Title: Clasp2, CLIP-associating protein 2, Mus musculus (entries 1 to 188 of 376)

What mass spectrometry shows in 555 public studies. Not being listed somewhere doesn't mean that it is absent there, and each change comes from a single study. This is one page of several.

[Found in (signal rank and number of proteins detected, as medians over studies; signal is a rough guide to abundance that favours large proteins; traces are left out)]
cortical neurons (Mus musculus with West Nile virus) | #250 of 4800 (1 study)
spinal cord stem cell cultures | #310 of 4900 (1 study)
ventral tegmental area | #260 of 3200 (1 study)
cultured hippocampal neurons | #480 of 4400 (1 study)
cortical neurons | #510 of 4900 (9 studies, middle half 310 to 820)
MH22a cells | #600 of 6300 (1 study)
thalamus | #550 of 5200 (2 studies, 250 to 850)
forebrain | #550 of 4700 (2 studies, 360 to 730)
B16-F10 cells | #700 of 7400 (1 study)
prefrontal cortex | #610 of 5100 (3 studies, 230 to 720)
midbrain | #620 of 5100 (1 study)
glomeruli | #900 of 9700 (1 study)
mixed forebrain culture | #530 of 3300 (1 study)
primary neurons | #900 of 9200 (1 study)
cortico-hippocampal neurons | #580 of 3800 (1 study)
corpus callosum | #710 of 5100 (2 studies, 530 to 880)
B16 cells | #770 of 5600 (1 study)
hippocampal neurons | #890 of 7300 (2 studies, 450 to 1300)
cerebral cortex | #700 of 4500 (15 studies, middle half 520 to 1100)
naive CD4+ T cells | #680 of 4200 (2 studies, 500 to 850)
hippocampus | #680 of 4200 (44 studies, middle half 540 to 1000)
cortex | #680 of 4200 (3 studies, 240 to 1200)
brain | #720 of 4400 (44 studies, middle half 420 to 1200)
embryo head | #960 of 7400 (1 study)
frontal cortex | #820 of 5400 (2 studies, 700 to 950)
cortical astrocytes | #910 of 6500 (1 study)
striatum | #780 of 4700 (11 studies, middle half 600 to 880)
NSC-34 cells | #920 of 6300 (1 study)
liver sinusoidal endothelial cells | #940 of 6500 (1 study)
dentate gyrus | #760 of 3800 (2 studies, 610 to 910)
lymph node T cells | #1100 of 7000 (1 study)
ML-1 cells | #1100 of 7000 (1 study)
podocytes | #970 of 5500 (2 studies, 950 to 1000)
embryonic cerebral cortex | #1100 of 6200 (2 studies, 900 to 1200)
cortical GFP-negative cells | #860 of 3900 (2 studies, 380 to 1300)
mini-oocytes | #1100 of 6000 (1 study)
Th2 cells | #1200 of 7200 (2 studies, 1100 to 1300)
cerebellum | #860 of 3500 (12 studies, middle half 630 to 1100)
glomerular endothelial cells | #940 of 4000 (1 study)
hippocampal CA pyramidal cell layer | #910 of 3800 (1 study)
neural retina | #1200 of 6200 (2 studies, 700 to 1700)
retina | #920 of 3800 (14 studies, middle half 700 to 1500)
N9 microglia | #1200 of 6300 (1 study)
motor cortex | #690 of 2100 (1 study)
CGR8 cells | #1200 of 6000 (1 study)
activated CD4+ T cells | #1100 of 4600 (2 studies, 770 to 1400)
nucleus pulposus | #1000 of 4300 (1 study)
dentate gyrus granule cell layer | #1000 of 3700 (1 study)
liver endothelial cells | #1100 of 4100 (1 study)
hypothalamus | #1100 of 3900 (9 studies, middle half 800 to 1400)
spermatocytes | #1400 of 7000 (1 study)
inhibitory forebrain neurons | #1100 of 3800 (1 study)
neocortex | #1300 of 5100 (1 study)
spinal cord | #1000 of 3300 (5 studies, 760 to 1200)
cancer-associated fibroblasts | #1400 of 5500 (1 study)
neural stem cells | #1100 of 3600 (4 studies, 950 to 1900)
hippocampal slice culture | #790 of 1800 (1 study)
E0771 cells | #1500 of 6000 (1 study)
microglia | #1500 of 6100 (8 studies, middle half 1300 to 1700)
LLC cells | #1400 of 5500 (1 study)
activated splenocytes | #1400 of 5000 (1 study)
induced regulatory T cells | #1200 of 3800 (1 study)
brainstem | #1400 of 5000 (2 studies, 1100 to 1800)
somites | #1800 of 7500 (1 study)
diaphragm | #1600 of 6100 (1 study)
sciatic nerve | #1700 of 6400 (5 studies, 620 to 2400)
nucleus accumbens | #860 of 1700 (4 studies, 740 to 1200)
anterior presomitic mesoderm | #1800 of 7500 (1 study)
posterior presomitic mesoderm | #1800 of 7400 (1 study)
medial prefrontal cortex | #1000 of 2400 (1 study)
astrocytes | #1700 of 6800 (2 studies, 920 to 2500)
preCFU-E bone marrow progenitors | #1400 of 4400 (1 study)
Purkinje cells | #1100 of 2600 (1 study)
blood progenitor cells | #1900 of 8300 (1 study)
muscle | #1300 of 3500 (2 studies, 860 to 1700)
mesangial cells | #1300 of 3500 (1 study)
heart left ventricle | #1500 of 4700 (2 studies, 1200 to 1800)
head | #1700 of 5800 (1 study)
spinal cord neural stem cells | #1600 of 5400 (1 study)
mast cells | #1800 of 6600 (1 study)
spleen B cells | #1700 of 5900 (2 studies, 1700 to 1800)
gastruloids | #1600 of 5000 (1 study)
caudate putamen | #880 of 1500 (1 study)
urine | #1000 of 2000 (1 study)
dorsal root ganglion | #2000 of 7900 (3 studies, 580 to 2300)
Th17 cells | #1600 of 4600 (2 studies, 1000 to 2100)
kidney glomerulus | #2200 of 8800 (1 study)
ovary | #2000 of 6900 (2 studies, 1400 to 2500)
medial forebrain bundle | #910 of 1500 (1 study)
activated B cells | #2100 of 7800 (2 studies, 2000 to 2200)
preMegE bone marrow progenitors | #1600 of 4200 (1 study)
spinal cord macrophages | #2300 of 8400 (1 study)
thoracic aorta | #2200 of 7900 (1 study)
bone marrow-derived macrophages | #2000 of 6200 (7 studies, 960 to 3200)
bone marrow inflammatory monocytes | #2100 of 6700 (1 study)
spleen | #2100 of 7000 (10 studies, middle half 1400 to 2800)
MutuDC cells | #2000 of 6400 (1 study)
cytotoxic T cells | #2100 of 6600 (5 studies, 1800 to 3000)
circle of Willis | #1600 of 4000 (1 study)
ventral mesencephalon | #990 of 1500 (1 study)
preosteoclasts | #1900 of 5600 (1 study)
BMA3.1A7 cells | #1900 of 5500 (1 study)
cortical cultures | #1700 of 4200 (1 study)
AML cells | #2000 of 5600 (1 study)
right atrium | #2000 of 5500 (2 studies, 1900 to 2100)
skin fibroblasts | #2000 of 5400 (1 study)
spermatogonia | #2100 of 5900 (2 studies, 1500 to 2800)
primary myoblasts | #2100 of 6000 (1 study)
bone marrow pro/pre-B cells | #1800 of 4200 (1 study)
B cells | #2200 of 6000 (3 studies, 1100 to 2200)
left atrium | #2000 of 5300 (2 studies, 1900 to 2200)
naive CD8+ T cells | #1900 of 4700 (2 studies, 1700 to 2200)
lung | #2200 of 6300 (15 studies, middle half 1900 to 2900)
cortical cultures (Mus musculus with Human alphaherpesvirus 1) | #1800 of 4100 (1 study)
reticulocytes | #1400 of 2500 (1 study)
hippocampal graft (Homo sapiens with Mus musculus) | #2500 of 7600 (1 study)
neural progenitor cells | #2000 of 4600 (2 studies, 1000 to 2900)
lung tumor | #2200 of 5500 (1 study)
glomerulus | #2100 of 5100 (4 studies, 1200 to 2800)
cultured microglia | #2500 of 7000 (1 study)
colon epithelial cells | #2400 of 6800 (3 studies, 2200 to 3400)
RAW264.7 cells | #2200 of 5300 (3 studies, 2100 to 2400)
tenocytes | #2300 of 6200 (1 study)
Ba/F3 cells | #2100 of 4900 (3 studies, 1700 to 2200)
tail tendon | #1500 of 2300 (1 study)
lens | #1700 of 3100 (2 studies, 1500 to 1800)
brain endothelial cells | #2000 of 4300 (5 studies, 1500 to 3100)
immortalized bone marrow-derived macrophages | #2000 of 4400 (5 studies, 1900 to 2600)
T cells | #2500 of 6800 (2 studies)
bone marrow monocytes | #2000 of 4100 (1 study)
embryonic fibroblasts | #2500 of 6400 (19 studies, middle half 1500 to 2800)
embryo | #2300 of 5400 (2 studies, 1700 to 2900)
calvarial osteoblasts | #2100 of 4800 (1 study)
colon | #2700 of 7500 (5 studies, 990 to 4600)
thymus | #2700 of 7900 (2 studies, 2700 to 2800)
MIN6 cells | #2300 of 5600 (2 studies, 1600 to 3100)
round spermatids | #2600 of 7000 (1 study)
bone marrow | #2700 of 7600 (2 studies, 2600 to 2900)
heart | #2000 of 4200 (22 studies, middle half 1500 to 2900)
fibroblasts | #2500 of 6400 (2 studies, 1900 to 3200)
IMG microglial cells | #2800 of 7700 (2 studies, 2600 to 3000)
hepatoma cells | #2900 of 8600 (1 study)
embryonic stem cells | #2300 of 5000 (21 studies, middle half 1800 to 2600)
cardiomyocytes | #2400 of 5800 (2 studies, 1500 to 3400)
granulosa cells | #1800 of 3200 (1 study)
right ventricle | #2300 of 4900 (3 studies, 1900 to 3100)
Hoxb8-derived macrophages | #2100 of 4300 (1 study)
CD8+ T cells | #2700 of 6700 (12 studies, middle half 2000 to 2900)
fetal liver HSPCs | #2000 of 3800 (1 study)
immortalized macrophages | #2300 of 4900 (1 study)
testis | #2700 of 6600 (6 studies, 1900 to 3900)
natural killer cells | #2300 of 4600 (1 study)
γδT17 cells | #2600 of 6100 (1 study)
kidney tubules | #2600 of 6100 (2 studies, 2300 to 3000)
lung fibroblasts | #2900 of 7100 (1 study)
blastocyst | #2300 of 4400 (3 studies, 2100 to 2500)
left ventricle | #2400 of 4900 (4 studies, 1900 to 3100)
full-grown oocytes | #2200 of 4200 (1 study)
MEF cells | #2500 of 5100 (1 study)
forebrain excitatory neurons | #2400 of 4700 (1 study)
late 2-cell embryo | #2500 of 5200 (2 studies, 2100 to 2900)
neuroblastoma tumor | #3100 of 8200 (2 studies, 2300 to 4000)
pluripotent stem cells | #2900 of 7000 (1 study)
pancreatic islets | #2900 of 7200 (4 studies, 1100 to 3200)
NIH-3T3 cells | #2600 of 5700 (5 studies, 1600 to 4200)
aorta | #2300 of 4400 (3 studies, 2300 to 2400)
soleus muscle | #2400 of 4900 (4 studies, 2300 to 2600)
BV-2 cells | #2800 of 6200 (3 studies, 1500 to 4100)
splenic red pulp macrophages | #2800 of 6400 (1 study)
T-cell blasts | #2300 of 4100 (1 study)
muscle-tendon junction | #2100 of 3400 (1 study)
skeletal muscle | #2200 of 3800 (8 studies, middle half 1700 to 2800)
adipose tissue | #2900 of 6500 (1 study)
cortical thymic epithelial cells | #2000 of 2900 (1 study)
CD4+ T cells | #3100 of 7100 (7 studies, 2100 to 3400)
gonadal white adipocytes | #3200 of 7600 (1 study)
bEnd.3 cells | #2700 of 5300 (2 studies, 2700 to 2800)
hepatocytes | #3300 of 7700 (2 studies, 3100 to 3500)
brown adipose tissue | #2800 of 5300 (6 studies, 1200 to 4100)
femur | #3000 of 6200 (1 study)
LM3 cells | #2900 of 5800 (1 study)
peritoneal exudate cells | #2700 of 4700 (1 study)
bone marrow neutrophils | #2500 of 4200 (1 study)
peritoneal macrophages | #3200 of 6800 (1 study)
paw skin | #3300 of 6900 (2 studies, 3200 to 3400)
kidney | #3100 of 6000 (13 studies, middle half 2500 to 3900)
tendon | #2400 of 3600 (1 study)
late 1-cell embryo | #2900 of 5200 (2 studies, 2200 to 3600)